Proteome of germinating urediniospores of the coffee rust fungus Hemileia vastatrix

Hemileia vastatrix is the rust fungus that causes coffee leaf rust, an obligate parasite that spreads through airborne urediniospores. Spores were collected from greenhouse-infected Coffea arabica leaves, left to germinate in water in the dark for a day, and then harvested together as a mix of germinated and ungerminated spores. Because the fungus's own proteins are poorly catalogued, peptides were matched against proteins from the whole rust order. Many entries therefore carry names of orthologues from related rusts such as Melampsora and Puccinia.

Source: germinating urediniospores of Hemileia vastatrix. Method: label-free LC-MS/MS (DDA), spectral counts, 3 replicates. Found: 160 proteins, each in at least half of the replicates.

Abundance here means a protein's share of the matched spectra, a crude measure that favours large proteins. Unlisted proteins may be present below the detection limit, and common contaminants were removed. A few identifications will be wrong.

1. MELLADRAFT_45062 ATP synthase subunit beta [F4S0Z3] from Melampsora larici-populina: 4.2%
2. MELLADRAFT_70683 Histidine kinase/HSP90-like ATPase domain-containing protein [F4R5F2] from Melampsora larici-populina: 3.9%
3. T1UN00 protein disulfide-isomerase from Hemileia vastatrix: 3.8%
4. HSP70_3 70-kilodalton heat shock protein [A0A5B0M873] from Puccinia graminis f. sp. tritici: 3.3%
5. MELLADRAFT_41776 ATP synthase subunit alpha [F4R5L4] from Melampsora larici-populina: 3.2%
6. MELLADRAFT_45600 Actin [F4S614] from Melampsora larici-populina: 3.1%
7. MELLADRAFT_70720 glutamine--fructose-6-phosphate transaminase (isomerizing) [F4R5Y4] from Melampsora larici-populina: 2.6%
8. MELLADRAFT_47419 Elongation factor 3 [F4RD54] from Melampsora larici-populina: 2.3%
9. PTTG_09947 Tubulin alpha chain [A0A180GT76] from Puccinia triticina: 2%
10. beta-tubulin Beta-tubulin protein [G2ZGA8] from Hemileia vastatrix: 2%
11. VP01_1193g10 Histone H4 [A0A0L6VQY5] from Puccinia sorghi: 1.7%
12. T1UN94 Putative secreted protein from Hemileia vastatrix: 1.5%
13. PSTG_10750 Heat shock protein 60 [A0A0L0V9S7] from Puccinia striiformis f. sp. tritici PST-78: 1.5%
14. MELLADRAFT_45814 V-type proton ATPase catalytic subunit A [F4S8F3] from Melampsora larici-populina: 1.4%
15. tef1 Translation elongation factor 1-alpha [Q308K5] from Endocronartium harknessii: 1.4%
16. PTTG_02126 ATP-citrate synthase [A0A180GVT4] from Puccinia triticina: 1.4%
17. PCANC_04323 Uncharacterized protein [A0A2N5VMT6] from Puccinia coronata f. sp. avenae: 1.3%
18. MELLADRAFT_43264 Pyruvate carboxylase [F4RKC1] from Melampsora larici-populina: 1.3%
19. MELLADRAFT_71063 14-3-3 domain-containing protein [F4RBP4] from Melampsora larici-populina: 1%
20. PSTG_11986 Vacuolar proton pump subunit B [A0A0L0V6L2] from Puccinia striiformis f. sp. tritici PST-78: 1%
21. VP01_156g2 Calmodulin [A0A0L6VHX5] from Puccinia sorghi: 0.96%
22. T1UN03 Macrofage activating glycoprotein from Hemileia vastatrix: 0.95%
23. PSTG_10520 fumarate reductase (NADH) [A0A0L0V9Y4] from Puccinia striiformis f. sp. tritici PST-78: 0.95%
24. PSTG_16924 ATP-dependent RNA helicase eIF4A [A0A0L0URB9] from Puccinia striiformis f. sp. tritici PST-78: 0.93%
25. PSTG_13729 ADP-ribosylation factor [A0A0L0V0S1] from Puccinia striiformis f. sp. tritici PST-78: 0.89%
26. MELLADRAFT_116221 Uncharacterized protein [F4RJ38] from Melampsora larici-populina: 0.89%
27. T1UNY4 Fasciclin from Hemileia vastatrix: 0.89%
28. PSTG_17167 GTP-binding protein rhoA [A0A0L0URI8] from Puccinia striiformis f. sp. tritici PST-78: 0.86%
29. MELLADRAFT_39080 Polyadenylate-binding protein [F4S1R7] from Melampsora larici-populina: 0.86%
30. PSTG_06100 Malate dehydrogenase [A0A0L0VN53] from Puccinia striiformis f. sp. tritici PST-78: 0.83%
31. T1UMP5 Putative secreted protein from Hemileia vastatrix: 0.83%
32. PSTG_10334 Rab GDP dissociation inhibitor [A0A0L0VAR0] from Puccinia striiformis f. sp. tritici PST-78: 0.82%
33. SSE1_1 Adenyl-nucleotide exchange factor sse1 [A0A5B0N4U1] from Puccinia graminis f. sp. tritici: 0.82%
34. HSS1 Heat shock protein HSS1 [Q01877] from Puccinia graminis: 0.82%
35. PGT21_036222 ADP/ATP translocase [A0A5B0MJ18] from Puccinia graminis f. sp. tritici: 0.82%
36. PSTG_11184 Polyubiquitin-A [A0A0L0V876] from Puccinia striiformis f. sp. tritici PST-78: 0.74%
37. PSTG_00011 Ribonucleoside-diphosphate reductase small chain [A0A0L0W602] from Puccinia striiformis f. sp. tritici PST-78: 0.72%
38. rpsE Small ribosomal subunit protein uS5 [A0A0L6U9N7] from Puccinia sorghi: 0.72%
39. MELLADRAFT_48571 ATP-dependent RNA helicase SUB2 [F4RNK7] from Melampsora larici-populina: 0.69%
40. PTTG_04129 NADH dehydrogenase [ubiquinone] flavoprotein 1, mitochondrial [A0A0C4ETK0] from Puccinia triticina: 0.68%
41. VP01_418g5 40S ribosomal protein S4 [A0A0L6UQT9] from Puccinia sorghi: 0.68%
42. PSTG_02370 Malate synthase [A0A0L0VZP8] from Puccinia striiformis f. sp. tritici PST-78: 0.66%
43. MELLADRAFT_44407 UTP--glucose-1-phosphate uridylyltransferase [F4RUQ1] from Melampsora larici-populina: 0.65%
44. PSHT_00063 Uncharacterized protein [A0A2S4WNP5] from Puccinia striiformis: 0.64%
45. VP01_1388g2 RRM domain-containing protein [A0A0L6VLE2] from Puccinia sorghi: 0.62%
46. PSTG_14021 V-type proton ATPase catalytic subunit A [A0A0L0UZX7] from Puccinia striiformis f. sp. tritici PST-78: 0.57%
47. MELLADRAFT_91715 40S ribosomal protein S18 [F4S017] from Melampsora larici-populina: 0.56%
48. PSTG_01853 Phosphotransferase [A0A0L0W004] from Puccinia striiformis f. sp. tritici PST-78: 0.55%
49. PSTG_04372 Tubulin alpha chain [A0A0L0VT83] from Puccinia striiformis f. sp. tritici PST-78: 0.55%
50. PTTG_10101 Succinate/fumarate mitochondrial transporter [A0A180G212] from Puccinia triticina: 0.52%
51. PSTG_07816 40S ribosomal protein S3 [A0A0L0VI72] from Puccinia striiformis f. sp. tritici PST-78: 0.52%
52. PGT21_011362 Kinesin motor domain-containing protein [A0A5B0NRS3] from Puccinia graminis f. sp. tritici: 0.52%
53. PGTG_07112 Sugar phosphate phosphatase [E3K9A8] from Puccinia graminis f. sp. tritici: 0.51%
54. VP01_1724g1 Heat shock protein 83 [A0A0L6VFB6] from Puccinia sorghi: 0.51%
55. VP01_1179g3 Ketoreductase domain-containing protein [A0A0L6VR52] from Puccinia sorghi: 0.5%
56. VP01_1960g9 Glycerol-3-phosphate dehydrogenase [A0A0L6VCH7] from Puccinia sorghi: 0.49%
57. MELLADRAFT_73345 Chitin synthase [F4S6U2] from Melampsora larici-populina: 0.47%
58. PTTG_01869 Nucleoside diphosphate kinase [A0A0C4EM80] from Puccinia triticina: 0.47%
59. PTTG_08056 Large subunit ribosomal protein L5e [A0A0C4F4L6] from Puccinia triticina: 0.47%
60. PTTG_02168 phosphoglucomutase (alpha-D-glucose-1,6-bisphosphate-dependent) [A0A0C4EN28] from Puccinia triticina: 0.45%
61. PSTT_15795 Pyruvate dehydrogenase E1 component subunit alpha [A0A2S4UG17] from Puccinia striiformis: 0.44%
62. MELLADRAFT_77343 Uncharacterized protein [F4RGM4] from Melampsora larici-populina: 0.44%
63. tef1 Translation elongation factor 1-alpha [Q1W605] from Chrysomyxa arctostaphyli: 0.42%
64. PSTG_13224 NADH-ubiquinone oxidoreductase 49 kDa subunit, mitochondrial [A0A0L0V280] from Puccinia striiformis f. sp. tritici PST-78: 0.42%
65. VP01_935g4 Large ribosomal subunit protein uL10 [A0A0L6U6V8] from Puccinia sorghi: 0.41%
66. PTTG_03711 40S ribosomal protein S7 [A0A0C4DF71] from Puccinia triticina: 0.41%
67. PTTG_07561 glutamate--tRNA ligase [A0A0C4F387] from Puccinia triticina: 0.41%
68. VP01_750g2 NAD-specific glutamate dehydrogenase [A0A0L6UE95] from Puccinia sorghi: 0.41%
69. PSTG_10774 26S proteasome regulatory subunit 4 homolog [A0A0L0V9I3] from Puccinia striiformis f. sp. tritici PST-78: 0.41%
70. PPACK8108_LOCUS19460 Neuronal-specific septin-3 [A0A0S1MJS3] from Phakopsora pachyrhizi: 0.4%
71. MELLADRAFT_41553 Septin-type G domain-containing protein [F4R4H0] from Melampsora larici-populina: 0.4%
72. PTTG_05785 Succinate dehydrogenase [ubiquinone] flavoprotein subunit, mitochondrial [A0A180GWF6] from Puccinia triticina: 0.4%
73. PTTG_02503 Septin-type G domain-containing protein [A0A180GJ19] from Puccinia triticina: 0.38%
74. T1UQ63 Expansin from Hemileia vastatrix: 0.37%
75. lpdA Dihydrolipoyl dehydrogenase [A0A0L6VRQ4] from Puccinia sorghi: 0.37%
76. MELLADRAFT_37031 Catalase [F4RR37] from Melampsora larici-populina: 0.37%
77. MELLADRAFT_72760 Phosphoglycerate kinase [F4RYG1] from Melampsora larici-populina: 0.35%
78. PTTG_06273 RRM domain-containing protein [A0A0C4EZL4] from Puccinia triticina: 0.35%
79. MELLADRAFT_48710 Uncharacterized protein [F4RPF1] from Melampsora larici-populina: 0.35%
80. PTTG_01858 Ketol-acid reductoisomerase, mitochondrial [A0A180GA92] from Puccinia triticina: 0.35%
81. MELLADRAFT_42567 Septin-type G domain-containing protein [F4RDI2] from Melampsora larici-populina: 0.35%
82. PSTG_10249 Cell division control protein 42 [A0A0L0VB18] from Puccinia striiformis f. sp. tritici PST-78: 0.35%
83. PSTG_01164 Proteasome subunit alpha type [A0A0L0W2R8] from Puccinia striiformis f. sp. tritici PST-78: 0.34%
84. MELLADRAFT_49296 Coronin [F4RUB1] from Melampsora larici-populina: 0.34%
85. PSTG_14935 Pentulose kinase [A0A0L0UX55] from Puccinia striiformis f. sp. tritici PST-78: 0.34%
86. MELLADRAFT_47344 6-phosphogluconate dehydrogenase, decarboxylating [F4RCI2] from Melampsora larici-populina: 0.32%
87. VP01_2881g5 Archaeal ribosomal protein S17P [A0A0L6V1R0] from Puccinia sorghi: 0.32%
88. MELLADRAFT_115404 Uncharacterized protein [F4RA74] from Melampsora larici-populina: 0.31%
89. MELLADRAFT_45420 26S proteasome regulatory subunit 6B homolog [F4S4G8] from Melampsora larici-populina: 0.31%
90. VP01_2206g4 40S ribosomal protein S22 [A0A0L6V9I6] from Puccinia sorghi: 0.31%
91. MELLADRAFT_44186 CCT-theta [F4RSY9] from Melampsora larici-populina: 0.31%
92. MELLADRAFT_118566 Anti-silencing function protein 1 [F4SAP2] from Melampsora larici-populina: 0.31%
93. MELLADRAFT_79569 Proteasome subunit alpha type [F4S8S1] from Melampsora larici-populina: 0.31%
94. PTTG_00041 Isocitrate dehydrogenase [NAD] subunit 2, mitochondrial [A0A0C4EH25] from Puccinia triticina: 0.31%
95. MELLADRAFT_77633 Mitochondrial aspartate-glutamate transporter AGC1 [F4RJX6] from Melampsora larici-populina: 0.3%
96. PSTG_03593 CCT-beta [A0A0L0UQ10] from Puccinia striiformis f. sp. tritici PST-78: 0.3%
97. PSTG_14806 Large ribosomal subunit protein eL14 domain-containing protein [A0A0L0UYF4] from Puccinia striiformis f. sp. tritici PST-78: 0.3%
98. PTTG_07670 SAM_MT_ERG6_SMT domain-containing protein [A0A0C4F3J0] from Puccinia triticina: 0.29%
99. PSHT_13880 Large ribosomal subunit protein uL4 C-terminal domain-containing protein [A0A2S4UNR1] from Puccinia striiformis: 0.28%
100. PSHT_16522 Nucleosome assembly protein [A0A2S4U9L3] from Puccinia striiformis: 0.28%
101. PTTG_05467 Obg-like ATPase 1 [A0A0C4EXB9] from Puccinia triticina: 0.28%
102. PTTG_07916 Ras-like protein Rab7 [A0A0C4F482] from Puccinia triticina: 0.27%
103. PTTG_07794 Uncharacterized protein [A0A180G7V7] from Puccinia triticina: 0.27%
104. PSTG_16689 1,4-alpha-glucan-branching enzyme [A0A0L0USA3] from Puccinia striiformis f. sp. tritici PST-78: 0.27%
105. RPS1 Small ribosomal subunit protein eS1 [A0A0C4ERV1] from Puccinia triticina: 0.27%
106. MELLADRAFT_73512 Proteasome subunit beta [F4S976] from Melampsora larici-populina: 0.27%
107. MELLADRAFT_47966 Coatomer subunit beta' [F4RI95] from Melampsora larici-populina: 0.27%
108. VP01_856g6 proteasome endopeptidase complex [A0A0L6U9Q1] from Puccinia sorghi: 0.27%
109. PTTG_03299 Ribosomal_L18e/L15P domain-containing protein [A0A180GBS4] from Puccinia triticina: 0.27%
110. MELLADRAFT_50142 60S ribosomal protein L36 [F4S213] from Melampsora larici-populina: 0.27%
111. PCANC_18317 DIS3-like exonuclease 2 [A0A2N5SGF1] from Puccinia coronata f. sp. avenae: 0.26%
112. MELLADRAFT_76882 Heme peroxidase [F4R9U8] from Melampsora larici-populina: 0.25%
113. VP01_1996g5 Protein transport protein SEC23 [A0A0L6VBG0] from Puccinia sorghi: 0.25%
114. VP01_646g5 Serine/threonine-protein phosphatase [A0A0L6UHU7] from Puccinia sorghi: 0.25%
115. PTTG_28063 Prohibitin [A0A180GEW8] from Puccinia triticina: 0.25%
116. PTTG_01404 60S ribosomal protein L10 [A0A0C4EKX5] from Puccinia triticina: 0.25%
117. VP01_2192g5 26S proteasome regulatory subunit RPN3 [A0A0L6V959] from Puccinia sorghi: 0.25%
118. PSTG_05140 40S ribosomal protein S19-A [A0A0L0VR11] from Puccinia striiformis f. sp. tritici PST-78: 0.25%
119. PTTG_02579 Aconitate hydratase, mitochondrial [A0A0C4EP78] from Puccinia triticina: 0.25%
120. MELLADRAFT_73137 Tubulin alpha chain [F4S3P1] from Melampsora larici-populina: 0.25%
121. PSTG_06326 Piwi domain-containing protein [A0A0L0VM91] from Puccinia striiformis f. sp. tritici PST-78: 0.25%
122. PTTG_05114 40S ribosomal protein S8 [A0A0C4EWC1] from Puccinia triticina: 0.24%
123. PTTG_05513 26S proteasome regulatory subunit 6A [A0A180GYL1] from Puccinia triticina: 0.24%
124. PGT21_022109 Glycolipid transfer protein domain-containing protein [A0A5B0LRD6] from Puccinia graminis f. sp. tritici: 0.21%
125. ICL1_2 Isocitrate lyase [A0A5B0LND2] from Puccinia graminis f. sp. tritici: 0.21%
126. PSTG_09460 40S ribosomal protein S23 [A0A0L0VD32] from Puccinia striiformis f. sp. tritici PST-78: 0.21%
127. PSTG_11084 Ras-like C3 botulinum toxin substrate 1 [A0A0L0V9D5] from Puccinia striiformis f. sp. tritici PST-78: 0.21%
128. VP01_715g12 mannose-1-phosphate guanylyltransferase [A0A0L6UDH5] from Puccinia sorghi: 0.21%
129. PTTG_05820 Large subunit ribosomal protein L9e [A0A0C4EYC0] from Puccinia triticina: 0.21%
130. VP01_2981g1 Serine hydroxymethyltransferase [A0A0L6V0M3] from Puccinia sorghi: 0.21%
131. PSTG_12670 Vacuolar protein sorting-associated protein 1 [A0A0L0V4W5] from Puccinia striiformis f. sp. tritici PST-78: 0.21%
132. PSTG_08135 Actin-like protein 3 [A0A0L0VH60] from Puccinia striiformis f. sp. tritici PST-78: 0.21%
133. PCANC_20230 mannose-1-phosphate guanylyltransferase [A0A2N5TZ55] from Puccinia coronata f. sp. avenae: 0.21%
134. PSTG_11980 Gfo/Idh/MocA-like oxidoreductase N-terminal domain-containing protein [A0A0L0V5X6] from Puccinia striiformis f. sp. tritici PST-78: 0.2%
135. MELLADRAFT_68306 UDP-N-acetylglucosamine diphosphorylase [F4S6A7] from Melampsora larici-populina: 0.2%
136. PTTG_06100 Glycogen [starch] synthase [A0A0C4EZ45] from Puccinia triticina: 0.2%
137. MELLADRAFT_93158 Ribosomal protein [F4S4A8] from Melampsora larici-populina: 0.2%
138. PTTG_04695 Aminopeptidase [A0A180GFE5] from Puccinia triticina: 0.2%
139. VP01_321g6 Large ribosomal subunit protein eL24-related N-terminal domain-containing protein [A0A0L6UYD4] from Puccinia sorghi: 0.2%
140. PTTG_08005 UDP-glucose 6-dehydrogenase [A0A0C4F4G5] from Puccinia triticina: 0.2%
141. PTTG_08811 MC family mitochondrial carrier protein [A0A0C4F6P1] from Puccinia triticina: 0.2%
142. PTTG_08232 Ras-like protein [A0A0C4DEZ5] from Puccinia triticina: 0.19%
143. T1UNA1 Expansin from Hemileia vastatrix: 0.18%
144. PSTG_09978 60S ribosomal protein L11 [A0A0L0VBL6] from Puccinia striiformis f. sp. tritici PST-78: 0.17%
145. MELLADRAFT_117187 GMP synthase [glutamine-hydrolyzing] [F4RUD5] from Melampsora larici-populina: 0.17%
146. PCASD_20174 Glucose-6-phosphate isomerase [A0A2N5SBI8] from Puccinia coronata f. sp. avenae: 0.17%
147. MELLADRAFT_118527 26S proteasome regulatory subunit 7 homolog [F4SA54] from Melampsora larici-populina: 0.17%
148. MELLADRAFT_48133 Valine--tRNA ligase, mitochondrial [F4RJX1] from Melampsora larici-populina: 0.17%
149. PSTG_09685 Glucose-6-phosphate 1-dehydrogenase [A0A0L0VCF0] from Puccinia striiformis f. sp. tritici PST-78: 0.16%
150. PSTG_15089 Isocitrate dehydrogenase [NAD] subunit 1, mitochondrial [A0A0L0UWT1] from Puccinia striiformis f. sp. tritici PST-78: 0.16%
151. VP01_179g9 MHD domain-containing protein [A0A0L6VEY5] from Puccinia sorghi: 0.16%
152. PTTG_03354 60S ribosomal protein L8 [A0A0C4ERD6] from Puccinia triticina: 0.16%
153. MELLADRAFT_62352 RRM domain-containing protein [F4RIN4] from Melampsora larici-populina: 0.16%
154. PTTG_00068 chitin deacetylase [A0A0C4EH52] from Puccinia triticina: 0.15%
155. VP01_295g5 60S ribosomal protein L20 [A0A0L6V1N1] from Puccinia sorghi: 0.14%
156. PSTG_12954 Small COPII coat GTPase SAR1 [A0A0L0V3C0] from Puccinia striiformis f. sp. tritici PST-78: 0.14%
157. MELLADRAFT_42367 Importin subunit alpha [F4RC49] from Melampsora larici-populina: 0.14%
158. PTTG_05314 Vacuolar protein 8 [A0A0C4EWW8] from Puccinia triticina: 0.14%
159. MELLADRAFT_51822 asparagine--tRNA ligase [F4RBD4] from Melampsora larici-populina: 0.14%
160. PCANC_25056 40S ribosomal protein S17 [A0A2N5S5Y6] from Puccinia coronata f. sp. avenae: 0.14%

The most abundant proteins are core housekeeping machinery: mitochondrial ATP synthase subunits, the chaperones HSP90, HSP70 and HSP60, protein disulfide-isomerase, actin, tubulins and translation elongation factors. Malate synthase, pyruvate carboxylase and ATP-citrate synthase are also prominent, which fits spores drawing on stored reserves to fuel germ-tube growth. Several putative secreted proteins and a fasciclin-domain protein are detected and may be relevant to early host colonization. Values are each protein's share of the sample's spectral counts, not absolute amounts. The replicates are repeat measurements of one pooled spore sample, not independent biological samples.